== BMP 38:3 ==

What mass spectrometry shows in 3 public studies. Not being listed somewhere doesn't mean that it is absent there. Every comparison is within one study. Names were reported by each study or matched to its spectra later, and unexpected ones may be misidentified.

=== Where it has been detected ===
* BT-549 cells (Homo sapiens); 1 study
* U2OS cells (Homo sapiens); 1 study
* entorhinal cortex (Mus musculus); 1 study
* primary visual cortex (Mus musculus); 1 study
* cortical neurons (Mus musculus); 1 study

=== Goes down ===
* human BT-549 breast cancer cells | ACSL1 siRNA vs non-targeting siRNA, both with vehicle | 1.6x (n=3)